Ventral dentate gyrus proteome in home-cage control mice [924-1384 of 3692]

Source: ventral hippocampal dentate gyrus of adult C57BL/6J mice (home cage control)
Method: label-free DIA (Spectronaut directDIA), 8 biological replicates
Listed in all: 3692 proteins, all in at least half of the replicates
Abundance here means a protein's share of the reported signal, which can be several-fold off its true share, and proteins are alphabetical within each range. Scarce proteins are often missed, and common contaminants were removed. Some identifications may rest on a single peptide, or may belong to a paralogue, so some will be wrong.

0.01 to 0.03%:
Abhd16a (Phosphatidylserine lipase ABHD16A)
Abi1 (Abl interactor 1)
Ablim2 (Actin-binding LIM protein 2)
Acad9 (Complex I assembly factor ACAD9, mitochondrial)
Acadl (Long-chain specific acyl-CoA dehydrogenase, mitochondrial)
Acadm (Medium-chain specific acyl-CoA dehydrogenase, mitochondrial)
Acat2 (Acetyl-CoA acetyltransferase, cytosolic)
Aco1 (Cytoplasmic aconitate hydratase)
Actn2 (Alpha-actinin-2)
Acyp1 (Acylphosphatase-1)
Adam22 (Disintegrin and metalloproteinase domain-containing protein 22)
Adgrl1 (Adhesion G protein-coupled receptor L1)
Adss2 (Adenylosuccinate synthetase isozyme 2)
Agk (Acylglycerol kinase, mitochondrial)
Agpat1 (1-acyl-sn-glycerol-3-phosphate acyltransferase alpha)
Aifm1 (Apoptosis-inducing factor 1, mitochondrial)
Akr7a2 (Aflatoxin B1 aldehyde reductase member 2)
Aldh4a1 (Delta-1-pyrroline-5-carboxylate dehydrogenase, mitochondrial)
Aldh7a1 (Alpha-aminoadipic semialdehyde dehydrogenase)
Aldh9a1 (4-trimethylaminobutyraldehyde dehydrogenase)
Alg2 (Alpha-1,3/1,6-mannosyltransferase ALG2)
Ampd2 (AMP deaminase 2)
Ap3d1 (AP-3 complex subunit delta-1)
Ap3m2 (AP-3 complex subunit mu-2)
Apex1 (DNA repair nuclease/redox regulator APEX1)
Apmap (Adipocyte plasma membrane-associated protein)
Appl1 (DCC-interacting protein 13-alpha)
Aqp4 (Aquaporin-4)
Arf5 (ADP-ribosylation factor 5)
Arfgap1 (ADP-ribosylation factor GTPase-activating protein 1)
Arhgdia (Rho GDP-dissociation inhibitor 1)
Arhgef2 (Rho guanine nucleotide exchange factor 2)
Arl8b (ADP-ribosylation factor-like protein 8B)
Arpc5 (Actin-related protein 2/3 complex subunit 5)
Ass1 (Argininosuccinate synthase)
Atad1 (Outer mitochondrial transmembrane helix translocase)
Atad3a (ATPase family AAA domain-containing protein 3A)
Atl1 (Atlastin-1)
Atp5if1 (ATPase inhibitor, mitochondrial)
Atxn10 (Ataxin-10)
Blmh (Bleomycin hydrolase)
C1qb (Complement C1q subcomponent subunit B)
Ca4 (Carbonic anhydrase 4)
Cab39 (Calcium-binding protein 39)
Cacna2d3 (Voltage-dependent calcium channel subunit alpha-2/delta-3)
Cacybp (Calcyclin-binding protein)
Cadm4 (Cell adhesion molecule 4)
Camk1d (Calcium/calmodulin-dependent protein kinase type 1D)
Camkk1 (Calcium/calmodulin-dependent protein kinase kinase 1)
Capns1 (Calpain small subunit 1)
Cbr3 (Carbonyl reductase [NADPH] 3)
Ccny (Cyclin-Y)
Cdc37 (Hsp90 co-chaperone Cdc37)
Cdk5 (Cyclin-dependent kinase 5)
Cend1 (Cell cycle exit and neuronal differentiation protein 1)
Cep170 (Centrosomal protein of 170 kDa)
Chmp4b (Charged multivesicular body protein 4b)
Ckm (Creatine kinase M-type)
Clasp2 (CLIP-associating protein 2)
Cnksr2 (Connector enhancer of kinase suppressor of ras 2)
Cnn3 (Calponin-3)
Copa (Coatomer subunit alpha)
Cops2 (COP9 signalosome complex subunit 2)
Cops3 (COP9 signalosome complex subunit 3)
Cops4 (COP9 signalosome complex subunit 4)
Cops7a (COP9 signalosome complex subunit 7a)
Copz1 (Coatomer subunit zeta-1)
Cpne4 (Copine-4)
Csde1 (Cold shock domain-containing protein E1)
Cse1l (Exportin-2)
Cspg5 (Chondroitin sulfate proteoglycan 5)
Cst3 (Cystatin-C)
Ctbp1 (C-terminal-binding protein 1)
Cul3 (Cullin-3)
Cul5 (Cullin-5)
Cyb5r1 (NADH-cytochrome b5 reductase 1)
Cyfip1 (Cytoplasmic FMR1-interacting protein 1)
Dcaf7 (DDB1- and CUL4-associated factor 7)
Dclk2 (Serine/threonine-protein kinase DCLK2)
Dcps (m7GpppX diphosphatase)
Dctn4 (Dynactin subunit 4)
Ddx39b (Spliceosome RNA helicase Ddx39b)
Decr1 (2,4-dienoyl-CoA reductase [(3E)-enoyl-CoA-producing], mitochondrial)
Dhrs1 (Dehydrogenase/reductase SDR family member 1)
Dhx9 (ATP-dependent RNA helicase A)
Dlgap1 (Disks large-associated protein 1)
Dlgap3 (Disks large-associated protein 3)
Dnaja1 (DnaJ homolog subfamily A member 1)
Dnaja3 (DnaJ homolog subfamily A member 3, mitochondrial)
Dpp10 (Inactive dipeptidyl peptidase 10)
Dtd1 (D-aminoacyl-tRNA deacylase 1)
Dusp3 (Dual specificity protein phosphatase 3)
Dync1i1 (Cytoplasmic dynein 1 intermediate chain 1)
Dynlrb1 (Dynein light chain roadblock-type 1)
Dynlt3 (Dynein light chain Tctex-type 3)
Efhd2 (EF-hand domain-containing protein D2)
Efr3b (Protein EFR3 homolog B)
Ehd1 (EH domain-containing protein 1)
Ehd4 (EH domain-containing protein 4)
Eif3a (Eukaryotic translation initiation factor 3 subunit A)
Eif3c (Eukaryotic translation initiation factor 3 subunit C)
Eif4a2 (Eukaryotic initiation factor 4A-II)
Eif4b (Eukaryotic translation initiation factor 4B)
Eif4e (Eukaryotic translation initiation factor 4E)
Eif4h (Eukaryotic translation initiation factor 4H)
Elfn2 (Protein phosphatase 1 regulatory subunit 29)
Elmo2 (Engulfment and cell motility protein 2)
Enoph1 (Enolase-phosphatase E1)
Ensa (Alpha-endosulfine)
Epb41l2 (Band 4.1-like protein 2)
Ephx2 (Bifunctional epoxide hydrolase 2)
Epn2 (Epsin-2)
Eprs1 (Bifunctional glutamate/proline--tRNA ligase)
Ewsr1 (RNA-binding protein EWS)
Exoc8 (Exocyst complex component 8)
Farsb (Phenylalanine--tRNA ligase beta subunit)
Fbxl16 (F-box/LRR-repeat protein 16)
Fech (Ferrochelatase, mitochondrial)
Fis1 (Mitochondrial fission 1 protein)
Fkbp3 (Peptidyl-prolyl cis-trans isomerase FKBP3)
Fkbp4 (Peptidyl-prolyl cis-trans isomerase FKBP4)
Flot2 (Flotillin-2)
Gabbr2 (Gamma-aminobutyric acid type B receptor subunit 2)
Gabra5 (Gamma-aminobutyric acid receptor subunit alpha-5)
Gad1 (Glutamate decarboxylase 1)
Gad2 (Glutamate decarboxylase 2)
Gak (Cyclin-G-associated kinase)
Gas7 (Growth arrest-specific protein 7)
Gdap1l1 (Ganglioside-induced differentiation-associated protein 1-like 1)
Gdpd1 (Lysophospholipase D GDPD1)
Gk (Glycerol kinase)
Glrx3 (Glutaredoxin-3)
Glrx5 (Glutaredoxin-related protein 5, mitochondrial)
Gmps (GMP synthase [glutamine-hydrolyzing])
Gnai2 (Guanine nucleotide-binding protein G(i) subunit alpha-2)
Gnb5 (Guanine nucleotide-binding protein subunit beta-5)
Gng13 (Guanine nucleotide-binding protein G(I)/G(S)/G(O) subunit gamma-13)
Gng4 (Guanine nucleotide-binding protein G(I)/G(S)/G(O) subunit gamma-4)
Gpr158 (Metabotropic glycine receptor)
Gpx4 (Phospholipid hydroperoxide glutathione peroxidase GPX4)
Grk2 (Beta-adrenergic receptor kinase 1)
Grm2 (Metabotropic glutamate receptor 2)
Grm5 (Metabotropic glutamate receptor 5)
Gsr (Glutathione reductase, mitochondrial)
Guk1 (Guanylate kinase)
Hacd3 (Very-long-chain (3R)-3-hydroxyacyl-CoA dehydratase 3)
Hadh (Hydroxyacyl-coenzyme A dehydrogenase, mitochondrial)
Hars1 (Histidine--tRNA ligase, cytoplasmic)
Hexb (Beta-hexosaminidase subunit beta)
Hgs (Hepatocyte growth factor-regulated tyrosine kinase substrate)
Hint2 (Adenosine 5'-monophosphoramidase HINT2)
Hmgb1 (High mobility group protein B1)
Hmgcs1 (Hydroxymethylglutaryl-CoA synthase, cytoplasmic)
Hsd17b8 ((3R)-3-hydroxyacyl-CoA dehydrogenase)
Hyou1 (Hypoxia up-regulated protein 1)
Ilf2 (Interleukin enhancer-binding factor 2)
Ilf3 (Interleukin enhancer-binding factor 3)
Inpp1 (Inositol polyphosphate 1-phosphatase)
Inpp4a (Inositol polyphosphate-4-phosphatase type I A)
Ipo7 (Importin-7)
Iqgap2 (Ras GTPase-activating-like protein IQGAP2)
Iqsec2 (IQ motif and SEC7 domain-containing protein 2)
Isoc2a (Isochorismatase domain-containing protein 2A)
Isyna1 (Inositol-3-phosphate synthase 1)
Kcnma1 (Calcium-activated potassium channel subunit alpha-1)
Kcnq2 (Potassium voltage-gated channel subfamily KQT member 2)
Kctd12 (BTB/POZ domain-containing protein KCTD12)
Kiaa0513 (Uncharacterized protein KIAA0513)
Kif1a (Kinesin-like protein KIF1A)
Kif21a (Kinesin-like protein KIF21A)
Kif5c (Kinesin heavy chain isoform 5C)
Kras (GTPase KRas)
Ksr1 (Kinase suppressor of Ras 1)
L1cam (Neural cell adhesion molecule L1)
L2hgdh (L-2-hydroxyglutarate dehydrogenase, mitochondrial)
Lancl2 (LanC-like protein 2)
Lgalsl (Galectin-related protein)
Lin7c (Protein lin-7 homolog C)
Lmna (Prelamin-A/C)
Lmnb1 (Lamin-B1)
Lrp1 (Prolow-density lipoprotein receptor-related protein 1)
Lrpprc (Leucine-rich PPR motif-containing protein, mitochondrial)
Lrrc47 (Leucine-rich repeat-containing protein 47)
Lrrc57 (Leucine-rich repeat-containing protein 57)
Lrrc59 (Leucine-rich repeat-containing protein 59)
Lrrc7 (Leucine-rich repeat-containing protein 7)
Lypla2 (Acyl-protein thioesterase 2)
M6pr (Cation-dependent mannose-6-phosphate receptor)
Macroh2a1 (Core histone macro-H2A.1)
Map1s (Microtubule-associated protein 1S)
Map2k4 (Dual specificity mitogen-activated protein kinase kinase 4)
Map6d1 (MAP6 domain-containing protein 1)
Mapre2 (Microtubule-associated protein RP/EB family member 2)
Mat2a (S-adenosylmethionine synthase isoform type-2)
Mat2b (Methionine adenosyltransferase 2 subunit beta)
Me1 (NADP-dependent malic enzyme)
Me3 (NADP-dependent malic enzyme, mitochondrial)
Mff (Mitochondrial fission factor)
Mfn2 (Mitofusin-2)
Mob4 (MOB-like protein phocein)
Mpi (Mannose-6-phosphate isomerase)
Mtarc2 (Mitochondrial amidoxime reducing component 2)
Mtch1 (Mitochondrial carrier homolog 1)
Mtcl3 (Microtubule cross-linking factor 3)
Mtnd1 (NADH-ubiquinone oxidoreductase chain 1)
Mtor (Serine/threonine-protein kinase mTOR)
Mtpn (Myotrophin)
Mtx1 (Metaxin-1)
Mtx2 (Metaxin-2)
Myh10 (Myosin-10)
Myh9 (Myosin-9)
Nap1l1 (Nucleosome assembly protein 1-like 1)
Naxd (ATP-dependent (S)-NAD(P)H-hydrate dehydratase)
Ncald (Neurocalcin-delta)
Ncam2 (Neural cell adhesion molecule 2)
Nceh1 (Neutral cholesterol ester hydrolase 1)
Ncl (Nucleolin)
Ndufa11 (NADH dehydrogenase [ubiquinone] 1 alpha subcomplex subunit 11)
Ndufb6 (NADH dehydrogenase [ubiquinone] 1 beta subcomplex subunit 6)
Ndufs4 (NADH dehydrogenase [ubiquinone] iron-sulfur protein 4, mitochondrial)
Ndufs5 (NADH dehydrogenase [ubiquinone] iron-sulfur protein 5)
Nedd8 (Ubiquitin-like protein NEDD8)
Negr1 (Neuronal growth regulator 1)
Nfs1 (Cysteine desulfurase)
Nfu1 (NFU1 iron-sulfur cluster scaffold homolog, mitochondrial)
Nif3l1 (NIF3-like protein 1)
Nit1 (Deaminated glutathione amidase)
Nlgn3 (Neuroligin-3)
Nmt1 (Glycylpeptide N-tetradecanoyltransferase 1)
Nos1 (Nitric oxide synthase 1)
Npm1 (Nucleophosmin)
Nrxn1 (Neurexin-1)
Ntrk2 (BDNF/NT-3 growth factors receptor)
Nudc (Nuclear migration protein nudC)
Nudt21 (Cleavage and polyadenylation specificity factor subunit 5)
P4hb (Protein disulfide-isomerase)
Pacsin2 (Protein kinase C and casein kinase substrate in neurons protein 2)
Paics (Bifunctional phosphoribosylaminoimidazole carboxylase/phosphoribosylaminoimidazole succinocarboxamide synthetase)
Paip1 (Polyadenylate-binding protein-interacting protein 1)
Pakap (PALM2-AKAP2 fusion protein)
Papss1 (Bifunctional 3'-phosphoadenosine 5'-phosphosulfate synthase 1)
Pcbp2 (Poly(rC)-binding protein 2)
Pcp4 (Calmodulin regulator protein PCP4)
Pcyox1 (Prenylcysteine oxidase 1)
Pdcd5 (Programmed cell death protein 5)
Pdcd6 (Programmed cell death protein 6)
Pdcd6ip (Programmed cell death 6-interacting protein)
Pde1b (Dual specificity calcium/calmodulin-dependent 3',5'-cyclic nucleotide phosphodiesterase 1B)
Pde2a (cGMP-dependent 3',5'-cyclic phosphodiesterase)
Pdk2 ([Pyruvate dehydrogenase (acetyl-transferring)] kinase isozyme 2, mitochondrial)
Pepd (Xaa-Pro dipeptidase)
Pex5l (PEX5-related protein)
Pfas (Phosphoribosylformylglycinamidine synthase)
Pgrmc2 (Membrane-associated progesterone receptor component 2)
Phactr1 (Phosphatase and actin regulator 1)
Pitpnm1 (Membrane-associated phosphatidylinositol transfer protein 1)
Plcl2 (Inactive phospholipase C-like protein 2)
Plppr3 (Phospholipid phosphatase-related protein type 3)
Plxna4 (Plexin-A4)
Ppa2 (Inorganic pyrophosphatase 2, mitochondrial)
Ppfia2 (Liprin-alpha-2)
Ppfia3 (Liprin-alpha-3)
Ppm1h (Protein phosphatase 1H)
Ppp5c (Serine/threonine-protein phosphatase 5)
Prep (Prolyl endopeptidase)
Prkcd (Protein kinase C delta type)
Prkcsh (Glucosidase 2 subunit beta)
Prmt1 (Protein arginine N-methyltransferase 1)
Prpsap2 (Phosphoribosyl pyrophosphate synthase-associated protein 2)
Psd3 (PH and SEC7 domain-containing protein 3)
Psma7 (Proteasome subunit alpha type-7)
Psmb3 (Proteasome subunit beta type-3)
Psmb4 (Proteasome subunit beta type-4)
Psmb5 (Proteasome subunit beta type-5)
Psmb7 (Proteasome subunit beta type-7)
Psmc5 (26S proteasome regulatory subunit 8)
Psmc6 (26S proteasome regulatory subunit 10B)
Psmd1 (26S proteasome non-ATPase regulatory subunit 1)
Psmd11 (26S proteasome non-ATPase regulatory subunit 11)
Psmd13 (26S proteasome non-ATPase regulatory subunit 13)
Psmd14 (26S proteasome non-ATPase regulatory subunit 14)
Psmd2 (26S proteasome non-ATPase regulatory subunit 2)
Psmd4 (26S proteasome non-ATPase regulatory subunit 4)
Psmd5 (26S proteasome non-ATPase regulatory subunit 5)
Psmd8 (26S proteasome non-ATPase regulatory subunit 8)
Psmd9 (26S proteasome non-ATPase regulatory subunit 9)
Pspc1 (Paraspeckle component 1)
Psph (Phosphoserine phosphatase)
Ptbp2 (Polypyrimidine tract-binding protein 2)
Ptpn11 (Tyrosine-protein phosphatase non-receptor type 11)
Ptprd (Receptor-type tyrosine-protein phosphatase delta)
Pygl (Glycogen phosphorylase, liver form)
Rab1b (Ras-related protein Rab-1B)
Rab21 (Ras-related protein Rab-21)
Rab35 (Ras-related protein Rab-35)
Rab3gap2 (Rab3 GTPase-activating protein non-catalytic subunit)
Rab5a (Ras-related protein Rab-5A)
Rab5b (Ras-related protein Rab-5B)
Rab8b (Ras-related protein Rab-8B)
Rap1a (Ras-related protein Rap-1A)
Rars1 (Arginine--tRNA ligase, cytoplasmic)
Rdh14 (Retinol dehydrogenase 14)
Rgs14 (Regulator of G-protein signaling 14)
Rgs7 (Regulator of G-protein signaling 7)
Rheb (GTP-binding protein Rheb)
Rims1 (Regulating synaptic membrane exocytosis protein 1)
Rpl15 (Large ribosomal subunit protein eL15)
Rpl19 (Large ribosomal subunit protein eL19)
Rpl26 (Large ribosomal subunit protein uL24)
Rpl31 (Large ribosomal subunit protein eL31)
Rpl32 (Large ribosomal subunit protein eL32)
Rpl34 (Large ribosomal subunit protein eL34)
Rpl36a (Large ribosomal subunit protein eL42)
Rpl38 (Large ribosomal subunit protein eL38)
Rpn1 (Dolichyl-diphosphooligosaccharide--protein glycosyltransferase subunit 1)
Rps17 (Small ribosomal subunit protein eS17)
Rps20 (Small ribosomal subunit protein uS10)
Rps26 (Small ribosomal subunit protein eS26)
Rps28 (Small ribosomal subunit protein eS28)
Sacm1l (Phosphatidylinositol-3-phosphatase SAC1)
Sbf1 (Myotubularin-related protein 5)
Scai (Protein SCAI)
Scp2 (Sterol carrier protein 2)
Sdhc (Succinate dehydrogenase cytochrome b560 subunit, mitochondrial)
Sec22b (Vesicle-trafficking protein SEC22b)
Sec23a (Protein transport protein Sec23A)
Septin2 (Septin-2)
Sh3bgrl3 (SH3 domain-binding glutamic acid-rich-like protein 3)
Sh3gl2 (Endophilin-A1)
Shank2 (SH3 and multiple ankyrin repeat domains protein 2)
Shisa7 (Protein shisa-7)
Sik3 (Serine/threonine-protein kinase SIK3)
Slc1a4 (Neutral amino acid transporter A)
Slc25a13 (Electrogenic aspartate/glutamate antiporter SLC25A13, mitochondrial)
Slc25a23 (Mitochondrial adenyl nucleotide antiporter SLC25A23)
Slc30a3 (Probable proton-coupled zinc antiporter SLC30A3)
Slc6a7 (Sodium-dependent proline transporter)
Slc7a5 (Large neutral amino acids transporter small subunit 1)
Sms (Spermine synthase)
Snap47 (Synaptosomal-associated protein 47)
Snd1 (Staphylococcal nuclease domain-containing protein 1)
Snrnp70 (U1 small nuclear ribonucleoprotein 70 kDa)
Snrpd2 (Small nuclear ribonucleoprotein Sm D2)
Snrpf (Small nuclear ribonucleoprotein F)
Snta1 (Alpha-1-syntrophin)
Snu13 (NHP2-like protein 1)
Snx27 (Sorting nexin-27)
Src (Proto-oncogene tyrosine-protein kinase Src)
Srsf2 (Serine/arginine-rich splicing factor 2)
Strn (Striatin)
Stx12 (Syntaxin-12)
Stxbp5 (Syntaxin-binding protein 5)
Sub1 (Activated RNA polymerase II transcriptional coactivator p15)
Syt12 (Synaptotagmin-12)
Tars1 (Threonine--tRNA ligase 1, cytoplasmic)
Tbc1d24 (TBC1 domain family member 24)
Tbcb (Tubulin-folding cofactor B)
Thop1 (Thimet oligopeptidase)
Timm50 (Mitochondrial import inner membrane translocase subunit TIM50)
Tln2 (Talin-2)
Tmem11 (Transmembrane protein 11, mitochondrial)
Tmem33 (Transmembrane protein 33)
Tmem35a (Novel acetylcholine receptor chaperone)
Tmem65 (Transmembrane protein 65)
Tmx4 (Thioredoxin-related transmembrane protein 4)
Tollip (Toll-interacting protein)
Tomm22 (Mitochondrial import receptor subunit TOM22 homolog)
Tomm34 (Mitochondrial import receptor subunit TOM34)
Trappc5 (Trafficking protein particle complex subunit 5)
Trim2 (Tripartite motif-containing protein 2)
Trim28 (Transcription intermediary factor 1-beta)
Trim3 (Tripartite motif-containing protein 3)
Twf2 (Twinfilin-2)
Txlna (Alpha-taxilin)
Txnrd1 (Thioredoxin reductase 1, cytoplasmic)
Unc13a (Protein unc-13 homolog A)
Uso1 (General vesicular transport factor p115)
Usp14 (Ubiquitin carboxyl-terminal hydrolase 14)
Usp9x (Ubiquitin carboxyl-terminal hydrolase 9X)
Vapb (Vesicle-associated membrane protein-associated protein B)
Vars1 (Valine--tRNA ligase)
Vat1l (Synaptic vesicle membrane protein VAT-1 homolog-like)
Vcl (Vinculin)
Vps26a (Vacuolar protein sorting-associated protein 26A)
Wasf3 (Actin-binding protein WASF3)
Wbp2 (WW domain-binding protein 2)
Wdr13 (WD repeat-containing protein 13)
Yeats2 (YEATS domain-containing protein 2)
Ykt6 (Synaptobrevin homolog YKT6)
Znf638 (Zinc finger protein 638)

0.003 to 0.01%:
Acad8 (Isobutyryl-CoA dehydrogenase, mitochondrial)
Actr1b (Beta-centractin)
Ak2 (Adenylate kinase 2, mitochondrial)
Aldh1b1 (Aldehyde dehydrogenase X, mitochondrial)
Ank3 (Ankyrin-3)
Ap1m1 (AP-1 complex subunit mu-1)
Arsb (Arylsulfatase B)
Astn1 (Astrotactin-1)
Atp5pf (ATP synthase peripheral stalk subunit F6, mitochondrial)
Cacnb1 (Voltage-dependent L-type calcium channel subunit beta-1)
Cask (Peripheral plasma membrane protein CASK)
Coasy (Bifunctional coenzyme A synthase)
Copb2 (Coatomer subunit beta')
Ddx6 (Probable ATP-dependent RNA helicase DDX6)
Dnajc5 (DnaJ homolog subfamily C member 5)
Eif3b (Eukaryotic translation initiation factor 3 subunit B)
Eif4a1 (Eukaryotic initiation factor 4A-I)
Entpd2 (Ectonucleoside triphosphate diphosphohydrolase 2)
Fxyd6 (FXYD domain-containing ion transport regulator 6)
Gabrb3 (Gamma-aminobutyric acid receptor subunit beta-3)
Gart (Trifunctional purine biosynthetic protein adenosine-3)
Gatd1 (Glutamine amidotransferase-like class 1 domain-containing protein 1)
Gcdh (Glutaryl-CoA dehydrogenase, mitochondrial)
Gclc (Glutamate--cysteine ligase catalytic subunit)
Gpc1 (Glypican-1)
Grm3 (Metabotropic glutamate receptor 3)
H1-5 (Histone H1.5)
Hdgf (Hepatoma-derived growth factor)
Hepacam (Hepatic and glial cell adhesion molecule)
Hsbp1 (Heat shock factor-binding protein 1)
Hsd17b4 (Peroxisomal multifunctional enzyme type 2)
Ipo5 (Importin-5)
Kars1 (Lysine--tRNA ligase)
Mccc2 (Methylcrotonoyl-CoA carboxylase beta chain, mitochondrial)
Mink1 (Misshapen-like kinase 1)
Mtfp1 (Mitochondrial fission process protein 1)
Mtmr2 (Phosphatidylinositol-3,5-bisphosphate 3-phosphatase MTMR2)
Nrxn3 (Neurexin-3)
Ntrk3 (NT-3 growth factor receptor)
Pfdn2 (Prefoldin subunit 2)
Pitpnm2 (Membrane-associated phosphatidylinositol transfer protein 2)
Praf2 (PRA1 family protein 2)
Psmd3 (26S proteasome non-ATPase regulatory subunit 3)
Rab5c (Ras-related protein Rab-5C)
Rad23b (UV excision repair protein RAD23 homolog B)
Rap2a (Ras-related protein Rap-2a)
Rimbp2 (RIMS-binding protein 2)
Rnf14 (E3 ubiquitin-protein ligase RNF14)
Rpl35a (Large ribosomal subunit protein eL33)
Ruvbl2 (RuvB-like 2)
Sec14l2 (SEC14-like protein 2)
Serpinb6 (Serpin B6)
Sf3b1 (Splicing factor 3B subunit 1)
Sh3bgrl2 (SH3 domain-binding glutamic acid-rich-like protein 2)
Smap2 (Stromal membrane-associated protein 2)
Snx2 (Sorting nexin-2)
Sorbs2 (Sorbin and SH3 domain-containing protein 2)
Sord (Sorbitol dehydrogenase)
Sptb (Spectrin beta chain, erythrocytic)
Timm29 (Mitochondrial import inner membrane translocase subunit Tim29)
Tmem30a (Cell cycle control protein 50A)
Tomm40 (Mitochondrial import receptor subunit TOM40 homolog)
Tprg1l (Tumor protein p63-regulated gene 1-like protein)
Trappc4 (Trafficking protein particle complex subunit 4)
Ube2i (SUMO-conjugating enzyme UBC9)
Ube2l3 (Ubiquitin-conjugating enzyme E2 L3)
Ubxn6 (UBX domain-containing protein 6)
Vps45 (Vacuolar protein sorting-associated protein 45)
Vps4a (Vacuolar protein sorting-associated protein 4A)
Vps51 (Vacuolar protein sorting-associated protein 51 homolog)
Xpo1 (Exportin-1)